Homo sapiens KDM7A (Lysine-specific demethylase 7A)

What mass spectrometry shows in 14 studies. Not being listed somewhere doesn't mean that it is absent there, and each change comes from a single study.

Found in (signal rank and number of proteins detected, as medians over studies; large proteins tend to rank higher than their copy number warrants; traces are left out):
  T-REx-293 cells; #620 of 8900 (1 study)

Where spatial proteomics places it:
  nucleus; NCI-H1568 cells, NCI-H2009 cells

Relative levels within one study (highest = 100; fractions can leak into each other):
  SK-BR-3 cells 100, HCC1187 cells 67, HCC1954 cells 66, HCC70 cells 62, down to HCC1937 cells 41
  TANOUE cells 100, DND-41 cells 64, HPB-ALL cells 63, COG-LL-317 cells 63, down to MHH-CALL-3 cells 16

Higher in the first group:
  doxycycline-induced AFG3L2 E408Q vs uninduced (DMSO), in human HEK cells with inducible His-tagged AFG3L2: 1.7-fold (n=5)
  doxycycline-induced SPG7 E409Q vs uninduced (DMSO), in human HEK cells with inducible His-tagged SPG7: 2-fold (n=5)
  MLN4924 (2 µM, 6 h) vs DMSO, in human HEK293T cells: 1.9-fold (n=3)
  MLN4924 (2 µM, 24 h) vs DMSO, in human HEK293T cells: 2.1-fold (n=3)
  MLN4924 vs DMSO in complete medium, in human HEK293T cells: 2.8-fold (n=4)
  MG132 vs DMSO in cysteine-free medium, in human HEK293T cells: 2.1-fold (n=4)
  MLN4924 vs DMSO in cysteine-free medium, in human HEK293T cells: 3-fold (n=4)
  elesclomol with CuCl2 vs vehicle (DMSO), in human HT-1080 fibrosarcoma cells: 2.1-fold (n=3)
  squamous cell carcinoma vs adenocarcinoma, in early-stage non-small cell lung cancer tumours: 1.3-fold (n=32)
  large cell neuroendocrine carcinoma vs adenocarcinoma, in early-stage non-small cell lung cancer tumours: 1.7-fold (n=10)
  palbociclib (24 h) vs DMSO, in human MM.1S multiple myeloma cells: 1.5-fold (n=2)
  IFN-γ (24 h) vs no IFN-γ, both with PTP4A1 siRNA, in human NCI-H1944 lung adenocarcinoma cells: 1.4-fold (n=3)
  IFN-γ (48 h) vs no IFN-γ, both with PTP4A1 siRNA, in human NCI-H1944 lung adenocarcinoma cells: 1.7-fold (n=3)
  SW620 vs SW480 cells, in human SW620 colorectal adenocarcinoma cells vs human SW480 colorectal adenocarcinoma cells: 1.4-fold (n=3)

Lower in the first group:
  IMT1 (96 h) vs untreated, in cultured human cancer cells: 1.9-fold (n=5)

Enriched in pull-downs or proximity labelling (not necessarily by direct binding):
  N-terminally FLAG-HA-tagged FAM98A pull-down vs parental cells without construct, in anti-FLAG pull-downs from human HEK Flp-In T-REx 293 cells: 3.2-fold (n=3)
  C-terminally FLAG-HA-tagged FAM98B pull-down vs parental cells without construct, in anti-FLAG pull-downs from human HEK Flp-In T-REx 293 cells: 2.7-fold (n=3)

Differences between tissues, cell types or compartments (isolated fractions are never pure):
  nucleus vs cytosol, resting cells, in Homo sapiens CD4+ T cells: 2.4-fold higher (n=3)